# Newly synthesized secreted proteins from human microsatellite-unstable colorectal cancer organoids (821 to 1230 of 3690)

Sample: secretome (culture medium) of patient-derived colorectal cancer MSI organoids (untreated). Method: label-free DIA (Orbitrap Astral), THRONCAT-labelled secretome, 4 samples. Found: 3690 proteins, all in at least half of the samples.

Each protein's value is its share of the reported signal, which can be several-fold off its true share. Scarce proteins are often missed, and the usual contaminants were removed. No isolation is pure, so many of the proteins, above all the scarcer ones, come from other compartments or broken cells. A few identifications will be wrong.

Roundabout homolog 1 (ROBO1): 42 ppm; Polypeptide N-acetylgalactosaminyltransferase 12 (GALNT12): 42 ppm; Toll-interacting protein (TOLLIP): 42 ppm; Src substrate cortactin (CTTN): 41 ppm; Transcobalamin-1 (TCN1): 41 ppm; 3'(2'),5'-bisphosphate nucleotidase 1 (BPNT1): 41 ppm; 14-3-3 protein eta (YWHAH): 41 ppm; Interleukin enhancer-binding factor 2 (ILF2): 41 ppm; Small ribosomal subunit protein uS3 (RPS3): 41 ppm; Small ribosomal subunit protein uS15 (RPS13): 41 ppm; Jupiter microtubule associated homolog 2 (JPT2): 40 ppm.
Charged multivesicular body protein 1a (CHMP1A): 40 ppm; Gamma-aminobutyric acid receptor-associated protein-like 2 (GABARAPL2): 40 ppm; Stathmin (STMN1): 40 ppm; Cochlin (COCH): 40 ppm; Importin subunit alpha-3 (KPNA4/KPNA3): 40 ppm; Dickkopf-related protein 3 (DKK3): 40 ppm; Poly(U)-binding-splicing factor PUF60 (PUF60): 40 ppm; Lysosomal phospholipase A and acyltransferase (PLA2G15): 40 ppm; Receptor-type tyrosine-protein phosphatase U (PTPRU): 40 ppm; Cell surface A33 antigen (GPA33): 40 ppm; N-acetylneuraminate-9-phosphate synthase (NANS): 40 ppm.
Small ribosomal subunit protein uS9 (RPS16): 39 ppm; Annexin A7 (ANXA7): 39 ppm; LIM and SH3 domain protein 1 (LASP1): 39 ppm; Angio-associated migratory cell protein (AAMP): 39 ppm; Prothymosin alpha (PTMA): 39 ppm; Inosine-5'-monophosphate dehydrogenase 2 (IMPDH2): 39 ppm; Ubiquitin-fold modifier-conjugating enzyme 1 (UFC1): 39 ppm; Ras GTPase-activating protein-binding protein 1 (G3BP1): 39 ppm; Protein RCC2 (RCC2): 39 ppm; Mitogen-activated protein kinase 1 (MAPK1): 39 ppm; Follistatin-related protein 1 (FSTL1): 39 ppm.
Fumarylacetoacetase (FAH): 39 ppm; Prolyl endopeptidase (PREP): 39 ppm; Integral membrane protein GPR180 (GPR180): 38 ppm; Filamin-C (FLNC): 38 ppm; Putative protein-lysine deacylase ABHD14B (ABHD14B): 38 ppm; Proteasome subunit beta type-8 (PSMB8): 38 ppm; FACT complex subunit SSRP1 (SSRP1): 38 ppm; Heterogeneous nuclear ribonucleoprotein R (HNRNPR): 38 ppm; Proteasome activator complex subunit 2 (PSME2): 38 ppm; Cellular retinoic acid-binding protein 2 (CRABP2): 38 ppm; Splicing factor 3B subunit 2 (SF3B2): 38 ppm.
Cytochrome c1, heme protein, mitochondrial (CYC1): 38 ppm; Cleavage and polyadenylation specificity factor subunit 5 (NUDT21): 38 ppm; Serpin B7 (SERPINB7): 37 ppm; Glutamine synthetase (GLUL): 37 ppm; Tripartite motif-containing protein 29 (TRIM29): 37 ppm; Hydroxymethylglutaryl-CoA synthase, cytoplasmic (HMGCS1): 37 ppm; Serine/threonine-protein phosphatase 2A 65 kDa regulatory subunit A alpha isoform (PPP2R1A): 37 ppm; Laminin subunit alpha-3 (LAMA3): 37 ppm; Carbonic anhydrase 9 (CA9): 37 ppm; Heterogeneous nuclear ribonucleoprotein A/B (HNRNPAB): 37 ppm; Small ribosomal subunit protein eS8 (RPS8): 37 ppm.
Phospholipase B-like 1 (PLBD1): 37 ppm; Small ribosomal subunit protein uS17 (RPS11): 37 ppm; Protein ERGIC-53 (LMAN1): 37 ppm; Epidermal growth factor receptor substrate 15-like 1 (EPS15L1): 37 ppm; Kallikrein-13 (KLK13): 37 ppm; Coatomer subunit beta (COPB1): 36 ppm; Alpha-(1,6)-fucosyltransferase (FUT8): 36 ppm; Nidogen-2 (NID2): 36 ppm; Rab GDP dissociation inhibitor alpha (GDI1): 36 ppm; Aminopeptidase B (RNPEP): 36 ppm; Complement factor D (CFD): 36 ppm.
Neudesin (NENF): 36 ppm; RNA-binding protein FUS (FUS): 36 ppm; Cadherin-2 (CDH2): 36 ppm; Xaa-Pro dipeptidase (PEPD): 36 ppm; Clathrin interactor 1 (CLINT1): 35 ppm; IgGFc-binding protein (FCGBP): 35 ppm; Salivary acidic proline-rich phosphoprotein 1/2 (PRH1): 35 ppm; Dipeptidyl peptidase 3 (DPP3): 35 ppm; Small ribosomal subunit protein uS13 (RPS18): 35 ppm; Large ribosomal subunit protein uL18 (RPL5): 35 ppm; Epiplakin (EPPK1): 35 ppm.
Ephrin type-A receptor 4 (EPHA4): 35 ppm; Thymidine phosphorylase (TYMP): 35 ppm; Large ribosomal subunit protein eL34 (RPL34): 35 ppm; Protein FAM83H (FAM83H): 35 ppm; Large ribosomal subunit protein uL4 (RPL4): 35 ppm; Mesencephalic astrocyte-derived neurotrophic factor (MANF): 35 ppm; Villin-1 (VIL1): 35 ppm; N-acetyl-D-glucosamine kinase (NAGK): 34 ppm; Exportin-2 (CSE1L): 34 ppm; N-acetyllactosaminide beta-1,3-N-acetylglucosaminyltransferase 3 (B3GNT3): 34 ppm; T-complex protein 1 subunit zeta (CCT6A): 34 ppm.
Probable ATP-dependent RNA helicase DDX5 (DDX5): 34 ppm; Tumor protein D52 (TPD52): 34 ppm; Programmed cell death protein 10 (PDCD10): 34 ppm; Protein S100-A10 (S100A10): 34 ppm; Methanethiol oxidase (SELENBP1): 34 ppm; Hydroperoxide isomerase ALOXE3 (ALOXE3): 34 ppm; Heterogeneous nuclear ribonucleoprotein A3 (HNRNPA3): 34 ppm; Ubiquitin recognition factor in ER-associated degradation protein 1 (UFD1): 34 ppm; Microtubule-associated protein RP/EB family member 1 (MAPRE1): 34 ppm; Putative keratin-87 protein (KRT87P/KRT85/KRT86/…): 34 ppm; N-acetylglucosamine-1-phosphotransferase subunit gamma (GNPTG): 34 ppm.
ATPase inhibitor, mitochondrial (ATP5IF1): 34 ppm; F-actin-capping protein subunit alpha-2 (CAPZA2): 33 ppm; Insulin-like growth factor 1 (IGF1): 33 ppm; Adhesion G-protein coupled receptor G6 (ADGRG6): 33 ppm; Proprotein convertase subtilisin/kexin type 7 (PCSK7): 33 ppm; Stress-70 protein, mitochondrial (HSPA9): 33 ppm; Formylglycine-generating enzyme (SUMF1): 33 ppm; Clathrin light chain B (CLTB): 33 ppm; Ubiquitin thioesterase OTU1 (YOD1): 33 ppm; Vasorin (VASN): 33 ppm; Actin-related protein 2/3 complex subunit 4 (ARPC4): 33 ppm.
Extracellular tyrosine-protein kinase PKDCC (PKDCC): 33 ppm; TGF-beta receptor type-1 (TGFBR1): 33 ppm; Coactosin-like protein (COTL1): 33 ppm; Glycogen phosphorylase, brain form (PYGB): 32 ppm; Histone-binding protein RBBP4 (RBBP4): 32 ppm; Eukaryotic peptide chain release factor subunit 1 (ETF1): 32 ppm; Microfibrillar-associated protein 2 (MFAP2): 32 ppm; Serine/threonine-protein phosphatase 2A catalytic subunit beta isoform (PPP2CB/PPP2CA): 32 ppm; Serine protease inhibitor Kazal-type 1 (SPINK1): 32 ppm; Serine/arginine-rich splicing factor 3 (SRSF3): 32 ppm; Vitamin K-dependent protein Z (PROZ): 32 ppm.
Plastin-3 (PLS3): 32 ppm; Syntenin-2 (SDCBP2): 32 ppm; Tumor necrosis factor receptor superfamily member 19L (RELT): 32 ppm; Lupus La protein (SSB): 32 ppm; Ras GTPase-activating protein-binding protein 2 (G3BP2): 32 ppm; Non-selective voltage-gated ion channel VDAC2 (VDAC2): 31 ppm; Thioredoxin-like protein 1 (TXNL1): 31 ppm; NADP-dependent malic enzyme (ME1): 31 ppm; Actin-related protein 2 (ACTR2): 31 ppm; SAP domain-containing ribonucleoprotein (SARNP): 31 ppm; Beta-1,3-galactosyl-O-glycosyl-glycoprotein beta-1,6-N-acetylglucosaminyltransferase 3 (GCNT3): 31 ppm.
Polyadenylate-binding protein-interacting protein 1 (PAIP1): 31 ppm; U1 small nuclear ribonucleoprotein 70 kDa (SNRNP70): 31 ppm; Nuclear prelamin A recognition factor (NARF): 31 ppm; Glutamine--tRNA ligase (QARS1): 31 ppm; Peptidyl-prolyl cis-trans isomerase FKBP2 (FKBP2): 31 ppm; Oxygen-dependent coproporphyrinogen-III oxidase, mitochondrial (CPOX): 31 ppm; Pantetheinase (VNN1): 31 ppm; Transforming growth factor beta-1 proprotein (TGFB1): 31 ppm; T-complex protein 1 subunit epsilon (CCT5): 31 ppm; Phosphoserine phosphatase (PSPH): 31 ppm; Alcohol dehydrogenase class-3 (ADH5): 30 ppm.
Defensin alpha 5 (DEFA5): 30 ppm; Histidine--tRNA ligase, cytoplasmic (HARS1): 30 ppm; Galactose mutarotase (GALM): 30 ppm; Polypeptide N-acetylgalactosaminyltransferase 4 (GALNT4): 30 ppm; Polypeptide N-acetylgalactosaminyltransferase 18 (GALNT18): 30 ppm; Macrophage-capping protein (CAPG): 30 ppm; dCTP pyrophosphatase 1 (DCTPP1): 30 ppm; Beta-1,4-galactosyltransferase 5 (B4GALT5): 30 ppm; Leucine-rich repeat transmembrane protein FLRT3 (FLRT3): 29 ppm; Isopentenyl-diphosphate Delta-isomerase 1 (IDI1): 29 ppm; Farnesyl pyrophosphate synthase (FDPS): 29 ppm.
Olfactomedin-like protein 3 (OLFML3): 29 ppm; Small ribosomal subunit protein eS6 (RPS6): 29 ppm; Sodium/potassium-transporting ATPase subunit beta-1 (ATP1B1): 29 ppm; Protein phosphatase 1L (PPM1L): 29 ppm; Ras GTPase-activating-like protein IQGAP1 (IQGAP1): 29 ppm; Cysteine-rich secretory protein LCCL domain-containing 2 (CRISPLD2): 29 ppm; Galectin-related protein (LGALSL): 29 ppm; Eukaryotic translation initiation factor 2 subunit 3 (EIF2S3/EIF2S3B): 29 ppm; Myotrophin (MTPN): 29 ppm; Eukaryotic initiation factor 4A-II (EIF4A2): 29 ppm; Complement component 1 Q subcomponent-binding protein, mitochondrial (C1QBP): 29 ppm.
GSK3B-interacting protein (GSKIP): 29 ppm; Translocon-associated protein subunit alpha (SSR1): 29 ppm; Flavin reductase (NADPH) (BLVRB): 29 ppm; Ubiquitin thioesterase OTUB1 (OTUB1): 29 ppm; V-type proton ATPase catalytic subunit A (ATP6V1A): 29 ppm; Omega-amidase NIT2 (NIT2): 28 ppm; Prefoldin subunit 1 (PFDN1): 28 ppm; Phosphatidylinositol transfer protein alpha isoform (PITPNA): 28 ppm; Histone H1.0 (H1-0): 28 ppm; Coronin-1B (CORO1B): 28 ppm; Neurofilament medium polypeptide (NEFM): 28 ppm.
Protein FAM3B (FAM3B): 28 ppm; Coatomer subunit alpha (COPA): 28 ppm; Interleukin-36 gamma (IL36G): 28 ppm; Splicing factor 1 (SF1): 28 ppm; Transmembrane emp24 domain-containing protein 3 (TMED3): 28 ppm; Prostaglandin E synthase 3 (PTGES3): 28 ppm; Coatomer subunit delta (ARCN1): 28 ppm; Large ribosomal subunit protein eL13 (RPL13): 28 ppm; Complement C2 (C2): 28 ppm; Citrate synthase, mitochondrial (CS): 28 ppm; Interleukin-37 (IL37): 28 ppm.
Staphylococcal nuclease domain-containing protein 1 (SND1): 28 ppm; Transmembrane emp24 domain-containing protein 7 (TMED7): 28 ppm; Plastin-1 (PLS1): 28 ppm; Alanine--tRNA ligase, cytoplasmic (AARS1): 28 ppm; Fructose-bisphosphate aldolase C (ALDOC): 28 ppm; Calnexin (CANX): 27 ppm; Epididymis-specific alpha-mannosidase (MAN2B2): 27 ppm; Tumor necrosis factor receptor superfamily member 6 (FAS): 27 ppm; Protein transport protein Sec31A (SEC31A): 27 ppm; Xaa-Arg dipeptidase (PM20D2): 27 ppm; Platelet-activating factor acetylhydrolase IB subunit beta (PAFAH1B1): 27 ppm.
Non-POU domain-containing octamer-binding protein (NONO): 27 ppm; Semaphorin-4C (SEMA4C): 27 ppm; Chitinase-3-like protein 1 (CHI3L1): 27 ppm; Activin receptor type-1B (ACVR1B): 27 ppm; UV excision repair protein RAD23 homolog A (RAD23A): 27 ppm; Protein CDV3 homolog (CDV3): 27 ppm; Proteasome activator complex subunit 3 (PSME3): 27 ppm; Mitotic checkpoint protein BUB3 (BUB3): 27 ppm; Asparagine--tRNA ligase, cytoplasmic (NARS1): 26 ppm; Integral membrane protein DGCR2/IDD (DGCR2): 26 ppm; ATP-dependent RNA helicase A (DHX9): 26 ppm.
Programmed cell death protein 6 (PDCD6): 26 ppm; Large ribosomal subunit protein eL30 (RPL30): 26 ppm; KH domain-containing, RNA-binding, signal transduction-associated protein 1 (KHDRBS1): 26 ppm; Cysteine and histidine-rich domain-containing protein 1 (CHORDC1): 26 ppm; Protein ABHD14A (ABHD14A): 26 ppm; Eukaryotic translation initiation factor 4 gamma 1 (EIF4G1): 26 ppm; Hydroxyacylglutathione hydrolase, mitochondrial (HAGH): 26 ppm; ERO1-like protein alpha (ERO1A): 26 ppm; Tropomyosin alpha-1 chain (TPM1): 26 ppm; Phosphopentomutase (PGM2): 26 ppm; SUMO-conjugating enzyme UBC9 (UBE2I): 26 ppm.
Very low-density lipoprotein receptor (VLDLR): 26 ppm; 72 kDa type IV collagenase (MMP2): 26 ppm; Survival of motor neuron-related-splicing factor 30 (SMNDC1): 26 ppm; Calcium-binding protein 39 (CAB39): 26 ppm; Deoxyribonuclease-1 (DNASE1): 25 ppm; Tyrosine-protein phosphatase non-receptor type 11 (PTPN11): 25 ppm; Palmitoleoyl-protein carboxylesterase NOTUM (NOTUM): 25 ppm; Prefoldin subunit 5 (PFDN5): 25 ppm; Cytosol aminopeptidase (LAP3): 25 ppm; Tissue factor pathway inhibitor (TFPI): 25 ppm; Repulsive guidance molecule B (RGMB): 25 ppm.
Eukaryotic translation initiation factor 2 subunit 1 (EIF2S1): 25 ppm; Protein TFG (TFG): 25 ppm; Heat shock protein 105 kDa (HSPH1): 25 ppm; Annexin A5 (ANXA5): 25 ppm; Peroxiredoxin-4 (PRDX4): 25 ppm; Aldo-keto reductase family 1 member B1 (AKR1B1): 25 ppm; Replication protein A 14 kDa subunit (RPA3): 25 ppm; Stromelysin-2 (MMP10): 25 ppm; Semaphorin-4D (SEMA4D): 25 ppm; Glutathione hydrolase 6 (GGT6): 25 ppm; Short-chain dehydrogenase/reductase family 9C member 7 (SDR9C7): 25 ppm.
Prefoldin subunit 2 (PFDN2): 25 ppm; eIF5-mimic protein 1 (BZW2): 25 ppm; Phosphoacetylglucosamine mutase (PGM3): 25 ppm; High mobility group protein HMG-I/HMG-Y (HMGA1): 25 ppm; Glucosamine 6-phosphate N-acetyltransferase (GNPNAT1): 25 ppm; Laminin subunit beta-3 (LAMB3): 25 ppm; Eukaryotic translation initiation factor 4E (EIF4E): 25 ppm; Alpha-amylase 1B (AMY1B/AMY1C/AMY1A): 24 ppm; Double-stranded RNA-binding protein Staufen homolog 1 (STAU1): 24 ppm; Dynein light chain 2, cytoplasmic (DYNLL2/DYNLL1): 24 ppm; High mobility group protein B3 (HMGB3): 24 ppm.
Polypeptide N-acetylgalactosaminyltransferase 6 (GALNT6): 24 ppm; TIP41-like protein (TIPRL): 24 ppm; PDZ and LIM domain protein 5 (PDLIM5): 24 ppm; Arfaptin-1 (ARFIP1): 24 ppm; Aspartyl aminopeptidase (DNPEP): 24 ppm; ADP-ribosylation factor-like protein 3 (ARL3): 24 ppm; Tubulin polymerization-promoting protein family member 3 (TPPP3): 24 ppm; Septin-2 (SEPTIN2): 24 ppm; Heterogeneous nuclear ribonucleoprotein H3 (HNRNPH3): 24 ppm; Ubiquitin-conjugating enzyme E2 variant 2 (UBE2V2): 24 ppm; BRO1 domain-containing protein BROX (BROX): 24 ppm.
Ubiquitin-like protein ISG15 (ISG15): 24 ppm; X-ray repair cross-complementing protein 5 (XRCC5): 24 ppm; Protein arginine N-methyltransferase 5 (PRMT5): 24 ppm; Protein NDRG1 (NDRG1): 24 ppm; Heterogeneous nuclear ribonucleoprotein U (HNRNPU): 24 ppm; Lysosome-associated membrane glycoprotein 2 (LAMP2): 24 ppm; Proprotein convertase subtilisin/kexin type 6 (PCSK6): 24 ppm; Nicotinamide phosphoribosyltransferase (NAMPT): 24 ppm; Annexin A4 (ANXA4): 24 ppm; Oligoribonuclease, mitochondrial (REXO2): 24 ppm; Crk-like protein (CRKL): 24 ppm.
Xaa-Pro aminopeptidase 1 (XPNPEP1): 24 ppm; LIM domain only protein 7 (LMO7): 24 ppm; Protein CREG1 (CREG1): 24 ppm; Isochorismatase domain-containing protein 1 (ISOC1): 23 ppm; Non-selective voltage-gated ion channel VDAC1 (VDAC1): 23 ppm; Probable ATP-dependent RNA helicase DDX6 (DDX6): 23 ppm; Neuropilin-2 (NRP2): 23 ppm; Small ribosomal subunit protein eS4, X isoform (RPS4X): 23 ppm; Argininosuccinate synthase (ASS1): 23 ppm; Protein transport protein Sec23B (SEC23B): 23 ppm; Histidine-rich glycoprotein (HRG): 23 ppm.
Methionine adenosyltransferase 2 subunit beta (MAT2B): 23 ppm; Serum paraoxonase/arylesterase 1 (PON1): 23 ppm; Guanine deaminase (GDA): 23 ppm; General vesicular transport factor p115 (USO1): 23 ppm; CD2-associated protein (CD2AP): 23 ppm; Phosphoglucomutase-1 (PGM1): 23 ppm; 5-hydroxymethyl-dUMP N-hydrolase (DNPH1): 23 ppm; Dihydrolipoyl dehydrogenase, mitochondrial (DLD): 23 ppm; Lipocalin-15 (LCN15): 22 ppm; Immunoglobulin lambda-1 light chain (IGLL5): 22 ppm; Core histone macro-H2A.1 (MACROH2A1): 22 ppm.
T-cell immunomodulatory protein (ITFG1): 22 ppm; Synaptogyrin-2 (SYNGR2): 22 ppm; Probable ATP-dependent RNA helicase DDX17 (DDX17): 22 ppm; Ectonucleoside triphosphate diphosphohydrolase 6 (ENTPD6): 22 ppm; Serine/arginine repetitive matrix protein 2 (SRRM2): 22 ppm; Glypican-4 (GPC4): 22 ppm; Calcium-regulated heat-stable protein 1 (CARHSP1): 22 ppm; Ubiquitin-associated protein 2-like (UBAP2L): 22 ppm; Erlin-2 (ERLIN2): 22 ppm; Cytochrome b5 (CYB5A): 22 ppm; V-set and immunoglobulin domain-containing protein 8 (VSIG8): 22 ppm.
Myosin-6 (MYH6/MYH7): 22 ppm; Ran GTPase-activating protein 1 (RANGAP1): 22 ppm; Kallikrein-8 (KLK8): 22 ppm; Actin-related protein 2/3 complex subunit 2 (ARPC2): 22 ppm; Selenoprotein P (SELENOP): 22 ppm; Transcription elongation factor SPT5 (SUPT5H): 22 ppm; Splicing factor 3B subunit 3 (SF3B3): 22 ppm; CD81 antigen (CD81): 22 ppm; Cell division control protein 42 homolog (CDC42): 22 ppm; Membrane-bound transcription factor site-1 protease (MBTPS1): 22 ppm; Protein SGT1 homolog (SUGT1): 21 ppm.
Cullin-associated NEDD8-dissociated protein 1 (CAND1): 21 ppm; Protein PRRC2C (PRRC2C): 21 ppm; Small ribosomal subunit protein uS7 (RPS5): 21 ppm; Envoplakin (EVPL): 21 ppm; Protein transport protein Sec61 subunit alpha isoform 1 (SEC61A1/SEC61A2): 21 ppm; Aldo-keto reductase family 1 member A1 (AKR1A1): 21 ppm; Tumor necrosis factor receptor superfamily member 1B (TNFRSF1B): 21 ppm; Clathrin heavy chain 1 (CLTC): 21 ppm; CXXC motif containing zinc binding protein (CZIB): 21 ppm; Coatomer subunit epsilon (COPE): 21 ppm; Fumarate hydratase, mitochondrial (FH): 21 ppm.
Sequestosome-1 (SQSTM1): 21 ppm; Myosin-1 (MYH1): 21 ppm; DnaJ homolog subfamily B member 1 (DNAJB1): 21 ppm; Methionine aminopeptidase 2 (METAP2): 21 ppm; Small nuclear ribonucleoprotein Sm D2 (SNRPD2): 21 ppm; Elongin-C (ELOC): 21 ppm; Inositol monophosphatase 1 (IMPA1): 21 ppm; Laminin subunit alpha-5 (LAMA5): 21 ppm; von Willebrand factor A domain-containing protein 1 (VWA1): 21 ppm; Arylsulfatase A (ARSA): 20 ppm; Sushi repeat-containing protein SRPX (SRPX): 20 ppm.
Cystatin-SN (CST1): 20 ppm; Peroxisomal multifunctional enzyme type 2 (HSD17B4): 20 ppm; Integrin alpha-6 (ITGA6): 20 ppm; Endoplasmic reticulum metallopeptidase 1 (ERMP1): 20 ppm; Glyoxylate reductase/hydroxypyruvate reductase (GRHPR): 20 ppm; NSFL1 cofactor p47 (NSFL1C): 20 ppm; Protein kish-A (TMEM167A): 20 ppm; Phosphatidylinositol transfer protein beta isoform (PITPNB): 20 ppm; Nucleosome assembly protein 1-like 4 (NAP1L4): 20 ppm; Actin-related protein 2/3 complex subunit 3 (ARPC3): 20 ppm; Large ribosomal subunit protein uL5 (RPL11): 20 ppm.
C-X-C motif chemokine 11 (CXCL11): 20 ppm; Myosin-14 (MYH14): 20 ppm; Huntingtin-interacting protein 1 (HIP1): 20 ppm; Zinc transporter ZIP6 (SLC39A6): 20 ppm; Mucin-5AC (MUC5AC): 20 ppm; Calponin-2 (CNN2): 20 ppm; Bifunctional glutamate/proline--tRNA ligase (EPRS1): 20 ppm; Importin-7 (IPO7): 20 ppm; Destrin (DSTN): 20 ppm; Meprin A subunit alpha (MEP1A): 20 ppm; Histone-lysine N-methyltransferase SETD7 (SETD7): 20 ppm.
ATP-dependent RNA helicase DDX1 (DDX1): 20 ppm; 2',3'-cyclic-nucleotide 3'-phosphodiesterase (CNP): 20 ppm; Eukaryotic translation initiation factor 1A, X-chromosomal (EIF1AX/EIF1AY): 20 ppm; Na(+)/H(+) exchange regulatory cofactor NHE-RF1 (NHERF1): 20 ppm; Eukaryotic translation initiation factor 3 subunit C (EIF3C/EIF3CL): 20 ppm; Adenylosuccinate synthetase isozyme 2 (ADSS2): 19 ppm; SWI/SNF complex subunit SMARCC2 (SMARCC2/SMARCC1): 19 ppm; Prefoldin subunit 3 (VBP1): 19 ppm; Reticulon-3 (RTN3): 19 ppm; Aminoacylase-1 (ACY1): 19 ppm; Tapasin (TAPBP): 19 ppm.
Pre-mRNA-processing factor 19 (PRPF19): 19 ppm; Ras-related protein Rab-10 (RAB10): 19 ppm; ATPase GET3 (GET3): 19 ppm; Hepatoma-derived growth factor (HDGF): 19 ppm; Sorbitol dehydrogenase (SORD): 19 ppm; Splicing factor 3A subunit 1 (SF3A1): 19 ppm; Pyridoxal kinase (PDXK): 19 ppm; Olfactomedin-like protein 2A (OLFML2A): 19 ppm; Bifunctional purine biosynthesis protein ATIC (ATIC): 19 ppm; Pancreatic lipase-related protein 2 (PNLIPRP2): 19 ppm; DAZ-associated protein 1 (DAZAP1): 19 ppm.
Eukaryotic translation initiation factor 3 subunit G (EIF3G): 19 ppm; Exportin-1 (XPO1): 19 ppm; Tissue factor (F3): 19 ppm; UDP-glucuronic acid decarboxylase 1 (UXS1): 19 ppm; Glutathione peroxidase 3 (GPX3): 19 ppm; Replication protein A 70 kDa DNA-binding subunit (RPA1): 19 ppm; Histone-arginine methyltransferase CARM1 (CARM1): 19 ppm; Small ribosomal subunit protein eS1 (RPS3A): 19 ppm; DNA-directed RNA polymerase II subunit RPB1 (POLR2A): 19 ppm; GMP synthase [glutamine-hydrolyzing] (GMPS): 19 ppm; Kit ligand (KITLG): 18 ppm.
Glucose-6-phosphate 1-dehydrogenase (G6PD): 18 ppm; Acylphosphatase-1 (ACYP1): 18 ppm; COP9 signalosome complex subunit 1 (GPS1): 18 ppm; U2 snRNP-associated SURP motif-containing protein (U2SURP): 18 ppm; Importin subunit alpha-1 (KPNA2): 18 ppm; Microtubule-associated protein 1 light chain 3 alpha (MAP1LC3A/MAP1LC3B2/MAP1LC3B): 18 ppm; Apoptosis regulator BAX (BAX): 18 ppm; Translin (TSN): 18 ppm; Putative hydrolase DDAH2 (DDAH2): 18 ppm; Alpha-1,3-mannosyl-glycoprotein 2-beta-N-acetylglucosaminyltransferase (MGAT1): 18 ppm; Selenoprotein F (SELENOF): 18 ppm.
26S proteasome non-ATPase regulatory subunit 11 (PSMD11): 18 ppm; Amidophosphoribosyltransferase (PPAT): 18 ppm; Thiopurine S-methyltransferase (TPMT): 18 ppm.